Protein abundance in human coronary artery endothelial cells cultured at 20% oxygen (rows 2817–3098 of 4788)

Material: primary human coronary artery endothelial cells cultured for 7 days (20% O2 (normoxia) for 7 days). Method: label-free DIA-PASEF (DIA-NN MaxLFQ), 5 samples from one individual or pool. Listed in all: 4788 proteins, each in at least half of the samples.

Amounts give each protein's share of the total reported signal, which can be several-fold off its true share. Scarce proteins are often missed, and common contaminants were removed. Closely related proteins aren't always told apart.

Rank,Gene,Protein,Share (ppm),Seen in
2817,DCPS,m7GpppX diphosphatase,35,5/5
2818,RETREG3,Reticulophagy regulator 3,35,5/5
2819,ACP2,Lysosomal acid phosphatase,35,5/5
2820,EXOSC7,Exosome complex component RRP42,35,5/5
2821,DOHH,Deoxyhypusine hydroxylase,35,5/5
2822,ANO6,Anoctamin-6,35,5/5
2823,CNOT2,CCR4-NOT transcription complex subunit 2,35,5/5
2824,TMPO,"Lamina-associated polypeptide 2, isoform alpha",35,5/5
2825,ATP2C1,Calcium-transporting ATPase type 2C member 1,35,5/5
2826,COMMD3,COMM domain-containing protein 3,34,5/5
2827,PAK4,Serine/threonine-protein kinase PAK 4,34,5/5
2828,HS1BP3,HCLS1-binding protein 3,34,5/5
2829,STAT6,Signal transducer and activator of transcription 6,34,5/5
2830,MRPL54,Large ribosomal subunit protein mL54,34,5/5
2831,VPS35L,VPS35 endosomal protein-sorting factor-like,34,5/5
2832,PARD3,Partitioning defective 3 homolog,34,4/5
2833,PRPSAP2,Phosphoribosyl pyrophosphate synthase-associated protein 2,34,5/5
2834,MIEN1,Migration and invasion enhancer 1,34,5/5
2835,RRM2B,Ribonucleoside-diphosphate reductase subunit M2 B,34,5/5
2836,AGFG2,Arf-GAP domain and FG repeat-containing protein 2,34,5/5
2837,GOLPH3,Golgi phosphoprotein 3,34,5/5
2838,THBD,Thrombomodulin,34,5/5
2839,TP53RK,EKC/KEOPS complex subunit TP53RK,34,5/5
2840,TGFBRAP1,Transforming growth factor-beta receptor-associated protein 1,34,5/5
2841,RAB3GAP1,Rab3 GTPase-activating protein catalytic subunit,34,5/5
2842,DIAPH2,Protein diaphanous homolog 2,34,5/5
2843,MRPL51,Large ribosomal subunit protein mL51,34,4/5
2844,ITPR2,"Inositol 1,4,5-trisphosphate-gated calcium channel ITPR2",34,5/5
2845,CHLSN,Protein cholesin,34,5/5
2846,HSPA14,Heat shock 70 kDa protein 14,34,5/5
2847,CTSF,Cathepsin F,34,4/5
2848,JAGN1,Protein jagunal homolog 1,34,5/5
2849,BACC1,BPTF-associated chromatin complex component 1,34,5/5
2850,MAP2,Microtubule-associated protein 2,34,5/5
2851,CRELD1,Protein disulfide isomerase CRELD1,34,5/5
2852,CYB5A,Cytochrome b5,34,5/5
2853,SUN1,SUN domain-containing protein 1,34,5/5
2854,PCCA,"Propionyl-CoA carboxylase alpha chain, mitochondrial",34,5/5
2855,DHX29,ATP-dependent RNA helicase DHX29,34,5/5
2856,MRPS11,Small ribosomal subunit protein uS11m,34,5/5
2857,ABHD16A,Phosphatidylserine lipase ABHD16A,34,5/5
2858,VPS16,Vacuolar protein sorting-associated protein 16 homolog,34,5/5
2859,COMMD2,COMM domain-containing protein 2,34,4/5
2860,ACSL1,Long-chain-fatty-acid--CoA ligase 1,34,5/5
2861,SLC12A2,Solute carrier family 12 member 2,34,5/5
2862,GBP2,Guanylate-binding protein 2,34,5/5
2863,COX17,Cytochrome c oxidase copper chaperone,34,5/5
2864,CCDC93,Coiled-coil domain-containing protein 93,34,5/5
2865,RAB33B,Ras-related protein Rab-33B,34,4/5
2866,AIDA,"Axin interactor, dorsalization-associated protein",34,5/5
2867,GTF2F1,General transcription factor IIF subunit 1,34,5/5
2868,ITGA10,Integrin alpha-10,34,5/5
2869,PIP4K2A,Phosphatidylinositol 5-phosphate 4-kinase type-2 alpha,34,5/5
2870,ATP6V1F,V-type proton ATPase subunit F,34,5/5
2871,CASP4,Caspase-4,34,5/5
2872,MICU1,"Calcium uptake protein 1, mitochondrial",34,5/5
2873,GSTM1,Glutathione S-transferase Mu 1,34,5/5
2874,TSC22D4,TSC22 domain family protein 4,34,5/5
2875,SCD5,Stearoyl-CoA desaturase 5,34,4/5
2876,RNF214,RING finger protein 214,34,5/5
2877,ACYP1,Acylphosphatase-1,34,5/5
2878,PDPR,"Pyruvate dehydrogenase phosphatase regulatory subunit, mitochondrial",34,5/5
2879,SLC25A10,Mitochondrial dicarboxylate carrier,34,5/5
2880,DST,Dystonin,34,5/5
2881,APIP,Methylthioribulose-1-phosphate dehydratase,33,5/5
2882,COL6A1,Collagen alpha-1(VI) chain,33,5/5
2883,EMC4,ER membrane protein complex subunit 4,33,5/5
2884,HSD17B11,Estradiol 17-beta-dehydrogenase 11,33,5/5
2885,TRIM47,E3 ubiquitin-protein ligase TRIM47,33,5/5
2886,FNDC3A,Fibronectin type-III domain-containing protein 3A,33,5/5
2887,FTSJ1,tRNA (cytidine(32)/guanosine(34)-2'-O)-methyltransferase,33,5/5
2888,INPP5D,"Phosphatidylinositol 3,4,5-trisphosphate 5-phosphatase 1",33,5/5
2889,WDR3,WD repeat-containing protein 3,33,5/5
2890,NMT2,Glycylpeptide N-tetradecanoyltransferase 2,33,5/5
2891,LAS1L,Ribosomal biogenesis protein LAS1L,33,5/5
2892,ARHGAP24,Rho GTPase-activating protein 24,33,5/5
2893,C11orf54,Ester hydrolase C11orf54,33,5/5
2894,MMUT,"Methylmalonyl-CoA mutase, mitochondrial",33,5/5
2895,LLPH,Protein LLP homolog,33,4/5
2896,OSGEP,tRNA N6-adenosine threonylcarbamoyltransferase,33,5/5
2897,MYEF2,Myelin expression factor 2,33,5/5
2898,GMFG,Glia maturation factor gamma,33,5/5
2899,PRKACB,cAMP-dependent protein kinase catalytic subunit beta,33,5/5
2900,UBE3C,Ubiquitin-protein ligase E3C,33,5/5
2901,THOC1,THO complex subunit 1,33,5/5
2902,ATP2B1,Plasma membrane calcium-transporting ATPase 1,33,5/5
2903,CDK11B/CDK11A,Cyclin-dependent kinase 11B,33,5/5
2904,AVEN,Cell death regulator Aven,33,5/5
2905,KGD4,Alpha-ketoglutarate dehydrogenase component 4,33,5/5
2906,BYSL,Bystin,33,5/5
2907,PAM16,Mitochondrial import inner membrane translocase subunit TIM16,33,5/5
2908,FAM114A2,Protein FAM114A2,33,5/5
2909,BCCIP,BRCA2 and CDKN1A-interacting protein,33,5/5
2910,ARMCX3,Armadillo repeat-containing X-linked protein 3,33,5/5
2911,ACE,Angiotensin-converting enzyme,33,5/5
2912,ALG1,Chitobiosyldiphosphodolichol beta-mannosyltransferase,33,5/5
2913,PDS5B,Sister chromatid cohesion protein PDS5 homolog B,33,5/5
2914,DIP2B,Disco-interacting protein 2 homolog B,33,5/5
2915,ACAP2,"Arf-GAP with coiled-coil, ANK repeat and PH domain-containing protein 2",33,5/5
2916,CD46,Membrane cofactor protein,33,5/5
2917,XPO7,Exportin-7,33,5/5
2918,LARP4B,La-related protein 4B,33,5/5
2919,RSF1,Remodeling and spacing factor 1,33,5/5
2920,PCYOX1L,Prenylcysteine oxidase 1-like,33,5/5
2921,CCDC9,Coiled-coil domain-containing protein 9,33,5/5
2922,LRRC57,Leucine-rich repeat-containing protein 57,33,5/5
2923,MRPS34,Small ribosomal subunit protein mS34,33,5/5
2924,FEN1,Flap endonuclease 1,33,5/5
2925,SRC,Proto-oncogene tyrosine-protein kinase Src,33,5/5
2926,REPS1,RalBP1-associated Eps domain-containing protein 1,33,5/5
2927,COL5A1,Collagen alpha-1(V) chain,33,5/5
2928,EIF2D,Eukaryotic translation initiation factor 2D,33,5/5
2929,CCDC12,Coiled-coil domain-containing protein 12,33,3/5
2930,LANCL1,Glutathione S-transferase LANCL1,32,5/5
2931,NAA25,"N-alpha-acetyltransferase 25, NatB auxiliary subunit",32,5/5
2932,CWC15,Spliceosome-associated protein CWC15 homolog,32,4/5
2933,CHTOP,Chromatin target of PRMT1 protein,32,5/5
2934,SMARCB1,SWI/SNF-related matrix-associated actin-dependent regulator of chromatin subfamily B member 1,32,5/5
2935,H6PD,GDH/6PGL endoplasmic bifunctional protein,32,5/5
2936,PPP1R8,Nuclear inhibitor of protein phosphatase 1,32,5/5
2937,STRN4,Striatin-4,32,5/5
2938,SDF2,Stromal cell-derived factor 2,32,5/5
2939,UXS1,UDP-glucuronic acid decarboxylase 1,32,5/5
2940,PHGDH,D-3-phosphoglycerate dehydrogenase,32,5/5
2941,SLC35A4,SLC35A4 upstream open reading frame protein,32,5/5
2942,TXNL4A,Thioredoxin-like protein 4A,32,5/5
2943,ITSN1,Intersectin-1,32,5/5
2944,HTATIP2,Protein HTATIP2,32,4/5
2945,RRAGA,Ras-related GTP-binding protein A,32,5/5
2946,WWTR1,WW domain-containing transcription regulator protein 1,32,5/5
2947,WIPI2,WD repeat domain phosphoinositide-interacting protein 2,32,5/5
2948,PCYT2,Ethanolamine-phosphate cytidylyltransferase,32,5/5
2949,MSH2,DNA mismatch repair protein Msh2,32,5/5
2950,PIK3R4,Phosphoinositide 3-kinase regulatory subunit 4,32,5/5
2951,BROX,BRO1 domain-containing protein BROX,32,5/5
2952,RAP1A,Ras-related protein Rap-1A,32,5/5
2953,C11orf98,Uncharacterized protein C11orf98,32,5/5
2954,POP1,Ribonucleases P/MRP protein subunit POP1,32,5/5
2955,SLC25A22,Mitochondrial glutamate carrier 1,32,5/5
2956,CDC123,Translation initiation factor eIF2 assembly protein,32,5/5
2957,CD276,CD276 antigen,32,5/5
2958,USP8,Ubiquitin carboxyl-terminal hydrolase 8,32,5/5
2959,GLYR1,Cytokine-like nuclear factor N-PAC,32,5/5
2960,TRAM1,Translocating chain-associated membrane protein 1,32,5/5
2961,PWP2,Periodic tryptophan protein 2 homolog,32,5/5
2962,CDK2AP1,Cyclin-dependent kinase 2-associated protein 1,32,5/5
2963,ARAP1,"Arf-GAP with Rho-GAP domain, ANK repeat and PH domain-containing protein 1",32,5/5
2964,PSME4,Proteasome activator complex subunit 4,32,5/5
2965,PANK4,4'-phosphopantetheine phosphatase,32,5/5
2966,LRRC8C,Volume-regulated anion channel subunit LRRC8C,32,5/5
2967,PUM3,Pumilio homolog 3,32,5/5
2968,OSBPL3,Oxysterol-binding protein-related protein 3,32,5/5
2969,MBNL1,Muscleblind-like protein 1,32,5/5
2970,VPS26B,Vacuolar protein sorting-associated protein 26B,32,5/5
2971,ZNF622,Cytoplasmic 60S subunit biogenesis factor ZNF622,32,5/5
2972,RBMS1,"RNA-binding motif, single-stranded-interacting protein 1",32,5/5
2973,LYAR,Cell growth-regulating nucleolar protein,32,5/5
2974,XPO4,Exportin-4,32,5/5
2975,SPRYD4,SPRY domain-containing protein 4,32,5/5
2976,ELP1,Elongator complex protein 1,32,5/5
2977,HK2,Hexokinase-2,32,5/5
2978,FHIP2A,FHF complex subunit HOOK interacting protein 2A,31,5/5
2979,NELFB,Negative elongation factor B,31,5/5
2980,TGFBR2,TGF-beta receptor type-2,31,5/5
2981,NIFK,MKI67 FHA domain-interacting nucleolar phosphoprotein,31,5/5
2982,RCL1,RNA 3'-terminal phosphate cyclase-like protein,31,5/5
2983,FMNL3,Formin-like protein 3,31,5/5
2984,RNMT,mRNA cap guanine-N(7) methyltransferase,31,5/5
2985,CHCHD2,Coiled-coil-helix-coiled-coil-helix domain-containing protein 2,31,5/5
2986,DHX16,Pre-mRNA-splicing factor ATP-dependent RNA helicase DHX16,31,5/5
2987,CDK5,Cyclin-dependent kinase 5,31,5/5
2988,MRE11,Double-strand break repair protein MRE11,31,5/5
2989,UBP1,Upstream-binding protein 1,31,5/5
2990,DNM1,Dynamin-1,31,3/5
2991,S1PR1,Sphingosine 1-phosphate receptor 1,31,5/5
2992,YTHDC2,3'-5' RNA helicase YTHDC2,31,5/5
2993,VTI1B,Vesicle transport through interaction with t-SNAREs homolog 1B,31,5/5
2994,AK6,Adenylate kinase isoenzyme 6,31,5/5
2995,AFAP1,Actin filament-associated protein 1,31,5/5
2996,ALG5,Dolichyl-phosphate beta-glucosyltransferase,31,5/5
2997,RBFOX2/RBFOX1,RNA binding protein fox-1 homolog 2,31,5/5
2998,C12orf57,Protein C10,31,5/5
2999,DPM3,Dolichol-phosphate mannosyltransferase subunit 3,31,5/5
3000,PIGT,GPI-anchor transamidase component PIGT,31,5/5
3001,AKAP8,A-kinase anchor protein 8,31,5/5
3002,FTO,Alpha-ketoglutarate-dependent dioxygenase FTO,31,5/5
3003,RPAP3,RNA polymerase II-associated protein 3,31,5/5
3004,RAB3D,Ras-related protein Rab-3D,31,5/5
3005,SURF6,Surfeit locus protein 6,31,5/5
3006,C4A,Complement C4-A,31,5/5
3007,STAT5A/STAT5B,Signal transducer and activator of transcription 5A,31,5/5
3008,CBX1,Chromobox protein homolog 1,31,5/5
3009,AMDHD2,N-acetylglucosamine-6-phosphate deacetylase,31,5/5
3010,GIPC2,PDZ domain-containing protein GIPC2,31,5/5
3011,GLRX5,"Glutaredoxin-related protein 5, mitochondrial",31,5/5
3012,LSM14A,Protein LSM14 homolog A,31,5/5
3013,EXOSC2,Exosome complex component RRP4,31,5/5
3014,MOB3A,MOB kinase activator 3A,31,5/5
3015,FOCAD,Focadhesin,31,5/5
3016,MRRF,"Ribosome-recycling factor, mitochondrial",31,5/5
3017,LYPLAL1,Lysophospholipase-like protein 1,31,5/5
3018,MKRN2,E3 ubiquitin-protein ligase makorin-2,31,5/5
3019,ZFPL1,Zinc finger protein-like 1,31,5/5
3020,GEMIN5,Gem-associated protein 5,31,5/5
3021,ABRAXAS2,BRISC complex subunit Abraxas 2,30,5/5
3022,CPSF3,Cleavage and polyadenylation specificity factor subunit 3,30,5/5
3023,SHFL,Shiftless antiviral inhibitor of ribosomal frameshifting protein,30,5/5
3024,EXOSC10,Exosome complex component 10,30,5/5
3025,TXNRD2,"Thioredoxin reductase 2, mitochondrial",30,5/5
3026,MCM6,DNA replication licensing factor MCM6,30,5/5
3027,DARS2,"Aspartate--tRNA ligase, mitochondrial",30,5/5
3028,NEMF,Ribosome quality control complex subunit NEMF,30,5/5
3029,LSG1,Large subunit GTPase 1 homolog,30,5/5
3030,PAXX,Protein PAXX,30,5/5
3031,RBM28,RNA-binding protein 28,30,5/5
3032,TBK1,Serine/threonine-protein kinase TBK1,30,5/5
3033,CMTM6,CKLF-like MARVEL transmembrane domain-containing protein 6,30,4/5
3034,PAK1IP1,p21-activated protein kinase-interacting protein 1,30,5/5
3035,SLC25A12,"Electrogenic aspartate/glutamate antiporter SLC25A12, mitochondrial",30,5/5
3036,DCAF7,DDB1- and CUL4-associated factor 7,30,5/5
3037,HGH1,Protein HGH1 homolog,30,5/5
3038,SELENOF,Selenoprotein F,30,5/5
3039,IFT27,Intraflagellar transport protein 27 homolog,30,5/5
3040,MRPL27,Large ribosomal subunit protein bL27m,30,5/5
3041,FLYWCH2,FLYWCH family member 2,30,5/5
3042,VPS11,Vacuolar protein sorting-associated protein 11 homolog,30,5/5
3043,CALCRL,Calcitonin gene-related peptide type 1 receptor,30,5/5
3044,RAVER1,Ribonucleoprotein PTB-binding 1,30,5/5
3045,ANKFY1,Rabankyrin-5,30,5/5
3046,ZDHHC13,Palmitoyltransferase ZDHHC13,30,5/5
3047,GPC1,Glypican-1,30,5/5
3048,SLC4A7,Sodium bicarbonate cotransporter 3,30,5/5
3049,SAP30BP,SAP30-binding protein,30,5/5
3050,MRPS30,Large ribosomal subunit protein mL65,30,5/5
3051,BAZ1B,Tyrosine-protein kinase BAZ1B,30,5/5
3052,COMMD4,COMM domain-containing protein 4,30,5/5
3053,SMC2,Structural maintenance of chromosomes protein 2,30,5/5
3054,ARL2BP,ADP-ribosylation factor-like protein 2-binding protein,30,5/5
3055,ENDOG,"Endonuclease G, mitochondrial",30,5/5
3056,TSPY2/TSPY3/TSPY4/…,Testis-specific Y-encoded protein 2,30,3/5
3057,FRYL,Protein furry homolog-like,30,5/5
3058,RPL7L1,Ribosomal protein uL30-like,30,5/5
3059,ZNF598,E3 ubiquitin-protein ligase ZNF598,30,5/5
3060,GATAD2A,Transcriptional repressor p66-alpha,30,5/5
3061,CUL1,Cullin-1,30,5/5
3062,DCXR,L-xylulose reductase,30,5/5
3063,KDR,Vascular endothelial growth factor receptor 2,30,5/5
3064,VPS26C,Vacuolar protein sorting-associated protein 26C,30,5/5
3065,PPOX,Protoporphyrinogen oxidase,30,5/5
3066,BMS1,Ribosome biogenesis protein BMS1 homolog,30,5/5
3067,NPEPL1,Probable aminopeptidase NPEPL1,30,5/5
3068,ARIH1,E3 ubiquitin-protein ligase ARIH1,30,5/5
3069,MRPL20,Large ribosomal subunit protein bL20m,30,5/5
3070,PI4KA,Phosphatidylinositol 4-kinase alpha,30,5/5
3071,MRPL55,Large ribosomal subunit protein mL55,30,5/5
3072,PURA,Transcriptional activator protein Pur-alpha,30,5/5
3073,ITM2B,Integral membrane protein 2B,30,5/5
3074,TMEM165,Putative divalent cation/proton antiporter TMEM165,30,5/5
3075,MFAP1,Microfibrillar-associated protein 1,30,4/5
3076,AHCTF1,Protein ELYS,30,5/5
3077,UHRF2,E3 ubiquitin-protein ligase UHRF2,30,5/5
3078,ZNF428,Zinc finger protein 428,30,5/5
3079,CCDC25,Coiled-coil domain-containing protein 25,30,5/5
3080,MLLT11,Protein AF1q,30,5/5
3081,CIAO2B,Cytosolic iron-sulfur assembly component 2B,29,5/5
3082,PPFIA1,Liprin-alpha-1,29,5/5
3083,HTRA2,"Serine protease HTRA2, mitochondrial",29,5/5
3084,BABAM1,BRISC and BRCA1-A complex member 1,29,5/5
3085,PPP1R12C,Protein phosphatase 1 regulatory subunit 12C,29,5/5
3086,UBTD2/UBTD1,Ubiquitin domain-containing protein 2,29,5/5
3087,RBMS2,"RNA-binding motif, single-stranded-interacting protein 2",29,5/5
3088,ELMO1,Engulfment and cell motility protein 1,29,5/5
3089,USP24,Ubiquitin carboxyl-terminal hydrolase 24,29,5/5
3090,SIAE,Sialate O-acetylesterase,29,5/5
3091,SMARCC2,SWI/SNF complex subunit SMARCC2,29,5/5
3092,GOSR1,Golgi SNAP receptor complex member 1,29,5/5
3093,DOCK1,Dedicator of cytokinesis protein 1,29,5/5
3094,SENP3,Sentrin-specific protease 3,29,5/5
3095,ACSS2,"Acetyl-coenzyme A synthetase, cytoplasmic",29,5/5
3096,UBE2A,Ubiquitin-conjugating enzyme E2 A,29,5/5
3097,HDDC3,"Guanosine-3',5'-bis(diphosphate) 3'-pyrophosphohydrolase MESH1",29,5/5
3098,EMC3,ER membrane protein complex subunit 3,29,5/5